# rpoZ – DNA-directed RNA polymerase subunit omega, Pseudomonas putida [Q88C82]

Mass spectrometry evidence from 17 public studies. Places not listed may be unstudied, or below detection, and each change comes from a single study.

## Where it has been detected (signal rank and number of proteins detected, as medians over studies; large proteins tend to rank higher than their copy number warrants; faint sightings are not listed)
cultured cells — rank 600 of 2000 (16 studies, middle half 490 to 830)

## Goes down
2-aminoethylphosphonate as sole phosphorus source vs low phosphate [membrane-enriched fraction of cultured Pseudomonas putida BIRD-1 ΔaepXVW mutant cells]: quantified only in low phosphate (n=3)
CRISPRi PP_0368+PP_0528+PP_0812 vs control strain [Pseudomonas putida KT2440 CRISPRi strains engineered for isoprenol production]: 1.7-fold (n=3)
CRISPRi PP_0368+PP_0812+PP_0813+PP_0815 vs control strain [Pseudomonas putida KT2440 CRISPRi strains engineered for isoprenol production]: 1.5-fold (n=3)
CRISPRi PP_0751+PP_0814+PP_4189 vs control strain [Pseudomonas putida KT2440 CRISPRi strains engineered for isoprenol production]: 1.5-fold (n=3)
CRISPRi PP_0812+PP_0813+PP_0814 vs control strain [Pseudomonas putida KT2440 CRISPRi strains engineered for isoprenol production]: 1.6-fold (n=3); this study has 2 more such comparisons